**Proteome of untreated Pseudomonas aeruginosa LESlike1 cells after 2 h of growth [1-292 of 2630]**

LESlike1 is a clinical Pseudomonas aeruginosa isolate related to the Liverpool epidemic strain but, unlike LESB58, susceptible to beta-lactams. Untreated cultures grown in cation-adjusted Mueller-Hinton broth were harvested after 2 h as controls for antibiotic challenges. Whole-cell protein extracts were measured by label-free proteomics.

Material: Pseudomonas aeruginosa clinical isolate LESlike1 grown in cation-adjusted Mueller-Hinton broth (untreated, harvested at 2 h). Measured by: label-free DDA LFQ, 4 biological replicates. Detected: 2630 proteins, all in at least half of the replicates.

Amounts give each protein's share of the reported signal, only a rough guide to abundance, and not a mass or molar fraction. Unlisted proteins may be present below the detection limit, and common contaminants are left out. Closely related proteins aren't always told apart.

groEL (Chaperonin GroEL): 6.9%; tufA (Elongation factor Tu): 4.8%; oprF (Outer membrane porin F): 1.6%; groES (Co-chaperonin GroES): 1.3%; fusA (Elongation factor G 1): 1.3%; PA4107 (EF-hand domain-containing protein): 1%; rpoB (DNA-directed RNA polymerase subunit beta): 1%; atpD (ATP synthase subunit beta): 1%; rpoC (DNA-directed RNA polymerase subunit beta'): 0.99%; rpsA (Small ribosomal subunit protein bS1): 0.96%.
PA0423 (UPF0312 protein PA0423): 0.9%; dnaK (Chaperone protein DnaK): 0.88%; sucC (Succinate--CoA ligase [ADP-forming] subunit beta): 0.82%; atpA (ATP synthase subunit alpha): 0.81%; acpP1 (Acyl carrier protein 1): 0.8%; acnB (Aconitate hydratase B): 0.79%; PA2634 (Isocitrate lyase): 0.78%; htpG (Chaperone protein HtpG): 0.76%; rplB (Large ribosomal subunit protein uL2): 0.76%; icd (Isocitrate dehydrogenase [NADP]): 0.73%.
ahpC (Alkyl hydroperoxide reductase C): 0.71%; rpsC (Small ribosomal subunit protein uS3): 0.67%; tsf (Elongation factor Ts): 0.64%; rpsB (Small ribosomal subunit protein uS2): 0.6%; metK (S-adenosylmethionine synthase): 0.59%; rplA (Large ribosomal subunit protein uL1): 0.58%; hupB (DNA-binding protein HU-beta): 0.58%; tig (Trigger factor): 0.57%; rpsG (Small ribosomal subunit protein uS7): 0.55%; oprI (Major outer membrane lipoprotein): 0.55%.
rplO (Large ribosomal subunit protein uL15): 0.53%; sucD (Succinate--CoA ligase [ADP-forming] subunit alpha): 0.51%; rplY (Large ribosomal subunit protein bL25): 0.51%; lpdG (Dihydrolipoyl dehydrogenase): 0.5%; rplF (Large ribosomal subunit protein uL6): 0.5%; arcA (Arginine deiminase): 0.48%; putA (Bifunctional protein PutA): 0.47%; davT (5-aminovalerate aminotransferase DavT): 0.45%; rpoA (DNA-directed RNA polymerase subunit alpha): 0.44%; speE2 (Polyamine aminopropyltransferase 2): 0.43%.
rpsD (Small ribosomal subunit protein uS4): 0.43%; fliC (B-type flagellin): 0.42%; PA0456 (Probable cold-shock protein): 0.41%; azu (Azurin): 0.4%; rplE (Large ribosomal subunit protein uL5): 0.4%; rpsM (Small ribosomal subunit protein uS13): 0.4%; PA3529 (Thioredoxin peroxidase): 0.39%; rplQ (Large ribosomal subunit protein bL17): 0.39%; PA5046 (NADP-dependent malic enzyme): 0.39%; arcB (Ornithine carbamoyltransferase, catabolic): 0.38%.
rplX (Large ribosomal subunit protein uL24): 0.37%; PA3001 (Glyceraldehyde-3-phosphate dehydrogenase): 0.37%; fabB (3-oxoacyl-[acyl-carrier-protein] synthase 1): 0.37%; rplJ (Large ribosomal subunit protein uL10): 0.37%; fabG (3-oxoacyl-[acyl-carrier-protein] reductase FabG): 0.36%; fabD (Malonyl CoA-acyl carrier protein transacylase): 0.35%; infB (Translation initiation factor IF-2): 0.35%; pnp (Polyribonucleotide nucleotidyltransferase): 0.34%; rplL (Large ribosomal subunit protein bL12): 0.33%; glcB (Malate synthase G): 0.33%.
rplC (Large ribosomal subunit protein uL3): 0.33%; rpsJ (Small ribosomal subunit protein uS10): 0.33%; rplU (Large ribosomal subunit protein bL21): 0.33%; accB (Biotin carboxyl carrier protein of acetyl-CoA carboxylase): 0.33%; rplI (Large ribosomal subunit protein bL9): 0.32%; rpsE (Small ribosomal subunit protein uS5): 0.32%; rpsK (Small ribosomal subunit protein uS11): 0.32%; ahcY (Adenosylhomocysteinase): 0.32%; rplV (Large ribosomal subunit protein uL22): 0.31%; sucB (Dihydrolipoyllysine-residue succinyltransferase component of 2-oxoglutarate dehydrogenase complex): 0.31%.
rplS (Large ribosomal subunit protein bL19): 0.31%; fabY (Beta-ketoacyl-[acyl-carrier-protein] synthase FabY): 0.31%; accA (Acetyl-coenzyme A carboxylase carboxyl transferase subunit alpha): 0.31%; rne (Ribonuclease E): 0.3%; PA5528 (Tim44-like domain-containing protein): 0.3%; rpsF (Small ribosomal subunit protein bS6): 0.3%; ilvC (Ketol-acid reductoisomerase (NADP(+))): 0.3%; rplD (Large ribosomal subunit protein uL4): 0.29%; rplM (Large ribosomal subunit protein uL13): 0.29%; etfA (Electron transfer flavoprotein subunit alpha): 0.29%.
sucA (2-oxoglutarate dehydrogenase E1 component): 0.29%; accC (Biotin carboxylase): 0.29%; rpsS (Small ribosomal subunit protein uS19): 0.28%; sodB (Superoxide dismutase [Fe]): 0.27%; rplP (Large ribosomal subunit protein uL16): 0.27%; rplK (Large ribosomal subunit protein uL11): 0.27%; ndk (Nucleoside diphosphate kinase): 0.27%; idh (Isocitrate dehydrogenase [NADP]): 0.27%; rpsH (Small ribosomal subunit protein uS8): 0.26%; mucD (Probable periplasmic serine endoprotease DegP-like): 0.26%.
etfB (Electron transfer flavoprotein subunit beta): 0.26%; rpmC (Large ribosomal subunit protein uL29): 0.26%; gltA (Citrate synthase): 0.25%; gdhB (NAD-specific glutamate dehydrogenase): 0.25%; atpG (ATP synthase gamma chain): 0.25%; rplN (Large ribosomal subunit protein uL14): 0.24%; pckA (Phosphoenolpyruvate carboxykinase (ATP)): 0.24%; ppsA (Phosphoenolpyruvate synthase): 0.23%; rpsP (Small ribosomal subunit protein bS16): 0.23%; davD (Glutarate-semialdehyde dehydrogenase): 0.23%.
rpsI (Small ribosomal subunit protein uS9): 0.22%; pqsB (2-heptyl-4(1H)-quinolone synthase subunit PqsB): 0.22%; PA3940 (Probable DNA binding protein): 0.22%; nrdA (Ribonucleoside-diphosphate reductase): 0.22%; sdhA (Succinate dehydrogenase flavoprotein subunit): 0.21%; lptF (Lipotoxon F, LptF): 0.21%; fabV (Enoyl-[acyl-carrier-protein] reductase [NADH]): 0.21%; atpF (ATP synthase subunit b): 0.2%; rpmE (Large ribosomal subunit protein bL31): 0.2%; rpmB (Large ribosomal subunit protein bL28): 0.19%.
rplR (Large ribosomal subunit protein uL18): 0.19%; PA4105 (Uncharacterized protein): 0.18%; rplT (Large ribosomal subunit protein bL20): 0.18%; PA1159 (Probable cold-shock protein): 0.18%; pal (Peptidoglycan-associated lipoprotein): 0.18%; hpd (4-hydroxyphenylpyruvate dioxygenase): 0.18%; icmP (Insulin-cleaving metalloproteinase outer membrane protein): 0.18%; fba (Fructose-bisphosphate aldolase): 0.17%; arnA (Bifunctional polymyxin resistance protein ArnA): 0.17%; fadB (Fatty acid oxidation complex subunit alpha): 0.17%.
pqsC (2-heptyl-4(1H)-quinolone synthase subunit PqsC): 0.17%; aspC (Aspartate aminotransferase): 0.17%; acsA1 (Acetyl-coenzyme A synthetase 1): 0.16%; nusA (Transcription termination/antitermination protein NusA): 0.16%; rpsN (Small ribosomal subunit protein uS14): 0.16%; PA0962 (Probable dna-binding stress protein): 0.16%; prpC (Citrate synthase): 0.16%; PA1293 (Strictosidine synthase conserved region domain-containing protein): 0.16%; guaB (Inosine-5'-monophosphate dehydrogenase): 0.16%; clpB (Chaperone protein ClpB): 0.16%.
rpmF (Large ribosomal subunit protein bL32): 0.16%; rpsU (Small ribosomal subunit protein bS21): 0.16%; gcdH (glutaryl-CoA dehydrogenase (ETF)): 0.16%; hflK (Protein HflK): 0.16%; PA0588 (PrkA AAA domain-containing protein): 0.15%; grpE (Protein GrpE): 0.15%; lysS (Lysine--tRNA ligase): 0.15%; PA2760 (Probable outer membrane protein): 0.15%; edd (Phosphogluconate dehydratase): 0.15%; mreB (Cell shape-determining protein MreB): 0.15%.
PA5339 (RidA family protein): 0.15%; ppa (Inorganic pyrophosphatase): 0.15%; PA4106 (UPF0276 protein PA4106): 0.15%; mexC (Resistance-Nodulation-Cell Division (RND) multidrug efflux membrane fusion protein MexC): 0.15%; PA3286 (Beta-ketodecanoyl-[acyl-carrier-protein] synthase): 0.15%; purA (Adenylosuccinate synthetase): 0.15%; guaA (GMP synthase [glutamine-hydrolyzing]): 0.14%; aceE (Pyruvate dehydrogenase E1 component): 0.14%; PA5312 (Probable aldehyde dehydrogenase): 0.14%; mqo2 (Probable malate:quinone oxidoreductase 2): 0.14%.
rpsL (Small ribosomal subunit protein uS12): 0.14%; speH (S-adenosylmethionine decarboxylase proenzyme): 0.14%; glnA (Glutamine synthetase): 0.14%; mvaT (MvaT): 0.14%; tktA (Transketolase): 0.14%; acnA (Aconitate hydratase A): 0.14%; carB (Carbamoyl phosphate synthase large chain): 0.14%; tpx (Thiol peroxidase): 0.13%; rpsQ (Small ribosomal subunit protein uS17): 0.13%; phhC (Aromatic-amino-acid aminotransferase): 0.13%.
frr (Ribosome-recycling factor): 0.13%; cysI (Sulfite reductase): 0.13%; rpoD (RNA polymerase sigma factor RpoD): 0.13%; rho (Transcription termination factor Rho): 0.13%; rpmA (Large ribosomal subunit protein bL27): 0.13%; secA (Protein translocase subunit SecA): 0.13%; rplW (Large ribosomal subunit protein uL23): 0.13%; eno (Enolase): 0.13%; rhlE (ATP-dependent RNA helicase RhlE): 0.13%; accD (Acetyl-coenzyme A carboxylase carboxyl transferase subunit beta): 0.13%.
cspA (Major cold shock protein CspA): 0.13%; efp (Elongation factor P): 0.13%; ettA (Energy-dependent translational throttle protein EttA): 0.12%; aspA (Aspartate ammonia-lyase): 0.12%; PA4739 (Osmotically-inducible protein Y): 0.12%; phhB (Pterin-4-alpha-carbinolamine dehydratase): 0.12%; spuC (Putrescine--pyruvate aminotransferase): 0.11%; trxA (Thioredoxin): 0.11%; PA3309 (UspA domain-containing protein): 0.11%; PA4441 (Z-ring associated protein G): 0.11%.
PA1053 (Glycine zipper 2TM domain-containing protein): 0.11%; leuS (Leucine--tRNA ligase): 0.11%; ftsH (ATP-dependent zinc metalloprotease FtsH): 0.11%; fabA (3-hydroxydecanoyl-[acyl-carrier-protein] dehydratase): 0.11%; gatB (Aspartyl/glutamyl-tRNA(Asn/Gln) amidotransferase subunit B): 0.11%; lon (Lon protease): 0.11%; PA4333 (Fumarate hydratase class I): 0.11%; pepA (Cytosol aminopeptidase): 0.11%; tyrS2 (Tyrosine--tRNA ligase 2): 0.1%; gatA (Glutamyl-tRNA(Gln) amidotransferase subunit A): 0.1%.
aspS (Aspartate--tRNA(Asp/Asn) ligase): 0.1%; atpH (ATP synthase subunit delta): 0.1%; maeA (NAD-dependent malic enzyme): 0.1%; pykA (Pyruvate kinase): 0.1%; adk (Adenylate kinase): 0.1%; PA1342 (L-glutamate/L-aspartate-binding protein): 0.1%; atoB (Acetyl-CoA acetyltransferase): 0.1%; nusG (Transcription termination/antitermination protein NusG): 0.099%; hflC (Protein HflC): 0.098%; PA3262 (Peptidyl-prolyl cis-trans isomerase): 0.097%.
clpX (ATP-dependent Clp protease ATP-binding subunit ClpX): 0.097%; gap (Glyceraldehyde-3-phosphate dehydrogenase): 0.096%; zwf (Glucose-6-phosphate 1-dehydrogenase): 0.096%; pqsD (Anthraniloyl-CoA anthraniloyltransferase): 0.096%; ileS (Isoleucine--tRNA ligase): 0.095%; asd (Aspartate-semialdehyde dehydrogenase): 0.095%; mexD (Efflux pump membrane transporter): 0.095%; xenB (Xenobiotic reductase): 0.094%; fadA (3-ketoacyl-CoA thiolase): 0.094%; pyrG (CTP synthase): 0.092%.
aruC (Succinylornithine transaminase/acetylornithine aminotransferase): 0.092%; oprG (Outer membrane protein OprG): 0.092%; nrdB (Ribonucleoside-diphosphate reductase subunit beta): 0.091%; thrS (Threonine--tRNA ligase): 0.091%; hemL (Glutamate-1-semialdehyde 2,1-aminomutase): 0.091%; purL (Phosphoribosylformylglycinamidine synthase): 0.091%; valS (Valine--tRNA ligase): 0.091%; rpmG (Large ribosomal subunit protein bL33): 0.091%; secB (Protein-export protein SecB): 0.09%; pagL (Lipid A deacylase PagL): 0.09%.
rpsO (Small ribosomal subunit protein uS15): 0.089%; PA0315 (DUF4399 domain-containing protein): 0.089%; rnhA (Ribonuclease HI): 0.088%; infC (Translation initiation factor IF-3): 0.088%; sdhB (Succinate dehydrogenase iron-sulfur subunit): 0.087%; PA5435 (Probable transcarboxylase subunit): 0.086%; pheT (Phenylalanine--tRNA ligase beta subunit): 0.086%; ppiB (Peptidyl-prolyl cis-trans isomerase): 0.086%; pgk (Phosphoglycerate kinase): 0.086%; PA0399 (Cysteine synthase B): 0.085%.
oprD (Porin D): 0.085%; dnaJ (Chaperone protein DnaJ): 0.085%; tal (Transaldolase): 0.083%; gyrA (DNA gyrase subunit A): 0.083%; pepN (Aminopeptidase N): 0.083%; alaS (Alanine--tRNA ligase): 0.083%; arcC (Carbamate kinase): 0.082%; prs (Ribose-phosphate pyrophosphokinase): 0.082%; minD (Septum site-determining protein MinD): 0.082%; PA1559 (Thioester reductase (TE) domain-containing protein): 0.082%.
gyrB (DNA gyrase subunit B): 0.081%; thrC (Threonine synthase): 0.08%; aceF (Dihydrolipoyllysine-residue acetyltransferase component of pyruvate dehydrogenase complex): 0.08%; rpmD (Large ribosomal subunit protein uL30): 0.08%; PA3190 (Probable sugar-binding periplasmic protein): 0.08%; ppiC2 (Peptidyl-prolyl cis-trans isomerase C): 0.079%; rpsR (Small ribosomal subunit protein bS18): 0.079%; dnaN (Beta sliding clamp): 0.077%; argS (Arginine--tRNA ligase): 0.077%; clpP1 (ATP-dependent Clp protease proteolytic subunit 1): 0.077%.
PA4429 (Probable cytochrome c1): 0.077%; katA (Catalase A): 0.077%; PA4701 (Aminoglycoside phosphotransferase domain-containing protein): 0.076%; typA (Large ribosomal subunit assembly factor BipA): 0.075%; rpsT (Small ribosomal subunit protein bS20): 0.074%; proS (Proline--tRNA ligase): 0.074%; sthA (Soluble pyridine nucleotide transhydrogenase): 0.074%; dksA (RNA polymerase-binding transcription factor DksA): 0.073%; prlC (oligopeptidase A): 0.073%; purC (Phosphoribosylaminoimidazole-succinocarboxamide synthase): 0.073%.
PA4775 (DUF155 domain-containing protein): 0.072%; hslU (ATP-dependent protease ATPase subunit HslU): 0.071%; calB (Probable coniferyl aldehyde dehydrogenase): 0.07%; PA2018 (Efflux pump membrane transporter): 0.07%; glmM (Phosphoglucosamine mutase): 0.07%; oprJ (Outer membrane protein OprJ): 0.07%; ftsZ (Cell division protein FtsZ): 0.07%; ychF (Ribosome-binding ATPase YchF): 0.07%; bioA (Adenosylmethionine-8-amino-7-oxononanoate aminotransferase): 0.07%; PA1464 (Probable purine-binding chemotaxis protein): 0.069%.
purB (Adenylosuccinate lyase): 0.069%; aotJ (L-arginine-binding protein): 0.069%; atpC (ATP synthase epsilon chain): 0.068%; PA0506 (3-methylmercaptopropionyl-CoA dehydrogenase): 0.068%; iscS (Cysteine desulfurase IscS): 0.068%; PA2953 (Electron transfer flavoprotein-ubiquinone oxidoreductase): 0.068%; greA (Transcription elongation factor GreA): 0.068%; ansB (Glutaminase-asparaginase): 0.068%; opr86 (Outer membrane protein assembly factor BamA): 0.067%; PA5245 (Glyoxalase): 0.067%.
dacC (serine-type D-Ala-D-Ala carboxypeptidase): 0.067%; tolB (Tol-Pal system protein TolB): 0.066%; PA1288 (Probable outer membrane protein): 0.066%; serS (Serine--tRNA ligase): 0.066%; adhA (alcohol dehydrogenase): 0.066%; bioB (Biotin synthase): 0.066%; glnS (Glutamine--tRNA ligase): 0.066%; nmoA (Nitronate monooxygenase): 0.065%; trxB1 (Thioredoxin reductase): 0.065%; rdgC (Recombination-associated protein RdgC): 0.065%.
secD (Protein translocase subunit SecD): 0.065%; PA5178 (Potassium binding protein Kbp): 0.064%.

Chaperonins, elongation factors, RNA polymerase and ribosomal proteins lead the list, as expected for growing cells. Arginine deiminase and catabolic ornithine carbamoyltransferase, two enzymes of the arginine deiminase pathway, rank among the abundant proteins, and flagellin FliC is also prominent. Values are each protein's share of the summed protein signal, not absolute amounts.